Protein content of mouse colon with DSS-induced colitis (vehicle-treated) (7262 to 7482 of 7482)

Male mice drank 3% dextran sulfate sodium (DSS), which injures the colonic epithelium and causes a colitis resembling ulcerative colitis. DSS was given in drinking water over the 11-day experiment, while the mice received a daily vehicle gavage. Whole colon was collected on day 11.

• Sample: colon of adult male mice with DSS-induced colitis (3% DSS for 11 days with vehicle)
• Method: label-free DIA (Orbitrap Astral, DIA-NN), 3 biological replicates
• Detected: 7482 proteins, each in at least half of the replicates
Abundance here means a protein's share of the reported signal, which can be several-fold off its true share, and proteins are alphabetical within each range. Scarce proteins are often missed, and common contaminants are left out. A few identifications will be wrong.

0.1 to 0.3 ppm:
• 9930111J21Rik2 – RIKEN cDNA 9930111J21 gene 2
• Abhd14a – Abhydrolase domain containing 14A
• Adcy9 – Adenylate cyclase type 9
• Ank1 – Ankyrin-1
• Ap5b1 – AP-5 complex subunit beta-1
• Arap2 – Arf-GAP with Rho-GAP domain, ANK repeat and PH domain-containing protein 2
• Arhgap31 – Rho GTPase-activating protein 31
• Arln – Sarcoplasmic/endoplasmic reticulum calcium ATPase regulator ARLN
• Atf2 – Cyclic AMP-dependent transcription factor ATF-2
• Atrnl1 – Attractin-like protein 1
• Bach1 – Transcription regulator protein BACH1
• Baz2b – Bromodomain adjacent to zinc finger domain protein 2B
• Brpf3 – Bromodomain and PHD finger-containing protein 3
• Btbd9 – BTB/POZ domain-containing protein 9
• C9orf72 – Guanine nucleotide exchange factor C9orf72 homolog
• Cacul1 – CDK2-associated and cullin domain-containing protein 1
• Cblc – E3 ubiquitin-protein ligase CBL-C
• Cenpb – Major centromere autoantigen B
• Chrm2 – Muscarinic acetylcholine receptor M2
• Csf2rb – Cytokine receptor common subunit beta
• Cyp4f16 – Cytochrome P450 CYP4F16
• Ddx28 – Probable ATP-dependent RNA helicase DDX28
• Ddx55 – ATP-dependent RNA helicase DDX55
• Dennd2b – DENN domain-containing protein 2B
• Dok2 – Docking protein 2
• Dpcd – Protein DPCD
• Dtnb – Dystrobrevin beta
• Eef1akmt4-Ece2/Eef1akmt4 – EEF1AKMT4-ECE2 readthrough transcript protein
• Evi5 – Ecotropic viral integration site 5 protein
• Fam8a1 – Family with sequence similarity 8, member A1
• Fbxl15 – F-box/LRR-repeat protein 15
• Fbxo28 – F-box only protein 28
• Frs2 – Fibroblast growth factor receptor substrate 2
• Gas2l1 – GAS2-like protein 1
• Gcfc2 – Intron Large complex component GCFC2
• Gm21992 – Predicted gene 21992
• Gpbp1l1 – Vasculin-like protein 1
• Gspt2 – Eukaryotic peptide chain release factor GTP-binding subunit ERF3B
• Hic1 – Hypermethylated in cancer 1 protein
• Ift27 – Intraflagellar transport protein 27 homolog
• Ighmbp2 – Immunoglobulin mu DNA binding protein 2
• Ighv1-5 – Immunoglobulin heavy variable V1-5
• Igkv4-53 – Immunoglobulin kappa variable 4-53
• Ing3 – Inhibitor of growth family, member 3
• Jun – Transcription factor Jun
• Kat2b – Histone acetyltransferase KAT2B
• Kdm1b – Lysine-specific histone demethylase 1B
• Khk – Ketohexokinase
• Kif23 – Kinesin-like protein KIF23
• Klc3 – Kinesin light chain 3
• Lrch2 – Leucine-rich repeat and calponin homology domain-containing protein 2
• Mafg – Transcription factor MafG
• Magi2 – Membrane-associated guanylate kinase, WW and PDZ domain-containing protein 2
• Mast4 – Microtubule-associated serine/threonine-protein kinase 4
• Mau2 – MAU2 chromatid cohesion factor homolog
• Mgrn1 – E3 ubiquitin-protein ligase MGRN1
• Mid1ip1 – Mid1-interacting protein 1
• Mpg – DNA-3-methyladenine glycosylase
• Mrtfa – Myocardin-related transcription factor A
• Msl2 – E3 ubiquitin-protein ligase MSL2
• Mtfmt – Methionyl-tRNA formyltransferase, mitochondrial
• Mtrf1l – Peptide chain release factor 1-like, mitochondrial
• Mup3 – Major urinary protein 3
• Nab1 – NGFI-A-binding protein 1
• Nbr1 – Next to BRCA1 gene 1 protein
• Ncoa3 – Nuclear receptor coactivator
• Nepro – Nucleolus and neural progenitor protein
• Nfkbib – NF-kappa-B inhibitor beta
• Nktr – NK-tumor recognition protein
• Nsun5 – 28S rRNA (cytosine-C(5))-methyltransferase
• Omg – Oligodendrocyte-myelin glycoprotein
• Pacc1 – Proton-activated chloride channel
• Paxip1 – PAX-interacting protein 1
• Pnisr – Arginine/serine-rich protein PNISR
• Ppp4r3b – Serine/threonine-protein phosphatase 4 regulatory subunit 3B
• Prelid3b – PRELI domain containing protein 3B
• Psd4 – PH and SEC7 domain-containing protein 4
• Pygo2 – Pygopus 2
• Q9CPS8 – Small membrane A-kinase anchor protein
• Ralbp1 – RalA-binding protein 1
• Rassf4 – Ras association domain-containing protein 4
• Rbm34 – RNA-binding protein 34
• Rcc1l – RCC1-like G exchanging factor-like protein
• Rdh12 – Retinol dehydrogenase 12
• Rfx5 – DNA-binding protein Rfx5
• Rgn – Regucalcin
• Rilp – Rab-interacting lysosomal protein
• Rilpl1 – RILP-like protein 1
• Rin2 – Ras and Rab interactor 2
• Rmdn2 – Regulator of microtubule dynamics protein 2
• Rnft1 – E3 ubiquitin-protein ligase RNFT1
• rp9 – Retinitis pigmentosa 9 protein homolog
• Rps6ka6 – Ribosomal protein S6 kinase alpha-6
• Rrp36 – rRNA biogenesis protein RRP36
• Rsbn1 – Lysine-specific demethylase 9
• Scap – Sterol regulatory element-binding protein cleavage-activating protein
• Scara3 – Scavenger receptor class A member 3
• Sec14l2 – SEC14-like protein 2
• Sik3 – Serine/threonine-protein kinase SIK3
• Sirt1 – NAD-dependent protein deacetylase sirtuin-1
• Slc25a28 – Mitoferrin-2
• Slc7a6 – Y+L amino acid transporter 2
• Snx30 – Sorting nexin-30
• Stat4 – Signal transducer and activator of transcription
• Stau2 – Double-stranded RNA-binding protein Staufen homolog 2
• Sufu – Suppressor of fused homolog
• Tada3 – Transcriptional adapter 3
• Tarbp1 – tRNA (guanosine(18)-2'-O)-methyltransferase TARBP1
• Tars3 – Threonine--tRNA ligase 2, cytoplasmic
• Tfpt – TCF3 fusion partner homolog
• Tmem192 – Transmembrane protein 192
• Tmem79 – Transmembrane protein 79
• Tpst2 – Protein-tyrosine sulfotransferase 2
• Trpm7 – Transient receptor potential cation channel subfamily M member 7
• Ubash3b – Ubiquitin-associated and SH3 domain-containing protein B
• Unk – RING finger protein unkempt homolog
• Yeats2 – YEATS domain-containing protein 2
• Ypel5 – Protein yippee-like 5
• Zcchc17 – Zinc finger CCHC domain-containing protein 17
• Zfyve21 – Zinc finger FYVE domain-containing protein 21
• Znf800 – Zinc finger protein 800

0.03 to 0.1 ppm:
• Abhd2 – Monoacylglycerol lipase ABHD2
• Adcy4 – Adenylate cyclase type 4
• Adgra2 – Adhesion G protein-coupled receptor A2
• Adh6a – Alcohol dehydrogenase 6A (class V)
• Aff4 – AF4/FMR2 family member 4
• Apba1 – Amyloid-beta A4 precursor protein-binding family A member 1
• Apbb1 – Amyloid beta precursor protein binding family B member 1
• Ark2n – Arkadia (RNF111) N-terminal like PKA signaling regulator 2N
• Armcx2 – Armadillo repeat-containing X-linked protein 2
• Atp2b3 – Calcium-transporting ATPase
• Bcor – BCL-6 corepressor
• Caap1 – Caspase activity and apoptosis inhibitor 1
• Calcoco1 – Calcium-binding and coiled-coil domain-containing protein 1
• Cenpq – Centromere protein Q
• Chpf2 – Hexosyltransferase
• Cit – Citron Rho-interacting kinase
• Cnot4 – CCR4-NOT transcription complex subunit 4
• Coprs – Coordinator of PRMT5 and differentiation stimulator
• Crtc2 – CREB-regulated transcription coactivator 2
• Dhx33 – ATP-dependent RNA helicase DHX33
• Dnajb9 – DnaJ homolog subfamily B member 9
• Epg5 – Ectopic P granules protein 5 homolog
• Ext1 – Exostosin-1
• Flcn – Folliculin
• Foxj3 – Forkhead box protein J3
• Frem2 – FRAS1-related extracellular matrix protein 2
• Frmd6 – FERM domain-containing protein 6
• Fyn – Tyrosine-protein kinase Fyn
• Gipc3 – PDZ domain-containing protein GIPC3
• Gle1 – mRNA export factor GLE1
• Grb14 – Growth factor receptor-bound protein 14
• Heg1 – Protein HEG homolog 1
• Hnf1b – Hepatocyte nuclear factor 1-beta
• Kalrn – Kalirin
• Kank4 – KN motif and ankyrin repeat domain-containing protein 4
• Kctd9 – BTB/POZ domain-containing protein KCTD9
• Kdm3a – Lysine-specific demethylase 3A
• Kdm6a – Lysine-specific demethylase 6A
• Kmo – Kynurenine 3-monooxygenase
• Lrp10 – Low-density lipoprotein receptor-related protein 10
• Lztr1 – Leucine-zipper-like transcriptional regulator 1
• Maff – Transcription factor MafF
• Mamdc2 – MAM domain-containing protein 2
• Mapk7 – Mitogen-activated protein kinase 7
• Mcc – Mutated in colorectal cancers
• Med7 – Mediator of RNA polymerase II transcription subunit 7
• Mill2 – MHC class I-like protein MILL2
• Msl1 – Male-specific lethal 1 homolog
• Mtmr10 – Myotubularin-related protein 10
• N4bp2l2 – NEDD4-binding protein 2-like 2
• Ndor1 – NADPH-dependent diflavin oxidoreductase 1
• Nedd1 – Protein NEDD1
• Nrip2 – Nuclear receptor-interacting protein 2
• Phf8 – Histone lysine demethylase PHF8
• Plekhh3 – Pleckstrin homology domain-containing family H member 3
• Plekhm1 – Pleckstrin homology domain-containing family M member 1
• Polr1f – DNA-directed RNA polymerase I subunit RPA43
• Pomgnt1 – Protein O-linked-mannose beta-1,2-N-acetylglucosaminyltransferase 1
• Prmt9 – Protein arginine N-methyltransferase 9
• Rad51ap1 – RAD51-associated protein 1
• Rassf7 – Ras association domain-containing protein 7
• Rbl2 – Retinoblastoma-like protein 2
• Rdh9 – Cis-retinol/androgen dehydrogenase type 3
• Rhbdd2 – Rhomboid domain-containing protein 2
• Ric1 – Guanine nucleotide exchange factor subunit RIC1
• Rundc1 – RUN domain-containing protein 1
• Sec14l1 – SEC14-like protein 1
• Sh2b2 – SH2B adapter protein 2
• Slc29a3 – Equilibrative nucleoside transporter 3
• Ston2 – Stonin-2
• Taf8 – Transcription initiation factor TFIID subunit 8
• Tango6 – Transport and Golgi organization protein 6 homolog
• Tcp11l2 – T-complex protein 11-like protein 2
• Thnsl1 – Threonine synthase-like 1
• Tmem237 – Transmembrane protein 237
• Tsc1 – Hamartin
• Tsen2 – tRNA-splicing endonuclease subunit Sen2
• Uimc1 – BRCA1-A complex subunit RAP80
• Vasn – Vasorin
• Vav3 – Guanine nucleotide exchange factor VAV3
• Xrcc4 – DNA repair protein XRCC4
• Zdhhc6 – Palmitoyltransferase ZDHHC6
• Zftraf1 – Zinc finger TRAF-type-containing protein 1
• Znhit2 – Zinc finger HIT domain-containing protein 2

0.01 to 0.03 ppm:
• Arhgap8 – Rho GTPase-activating protein 8
• Bltp3a – Bridge-like lipid transfer protein family member 3A
• Clca3a1 – Calcium-activated chloride channel regulator 3A-1
• Dennd4a – DENN domain containing 4A
• Fam117b – Protein FAM117B
• Gm7694 – Predicted gene 7694
• Gtf2h1 – General transcription factor IIH subunit 1
• Itgae – Integrin alpha-E
• Kat2a – Histone acetyltransferase KAT2A
• Lzts3 – Leucine zipper putative tumor suppressor 3
• Myo10 – Unconventional myosin-X
• Rad54l2 – RAD54 like 2 (S. cerevisiae)
• Rpp40 – Ribonuclease P protein subunit p40
• Slc10a4 – Sodium/bile acid cotransporter 4
• Supt20h – Transcription factor SPT20 homolog
• Ttc32 – Tetratricopeptide repeat protein 32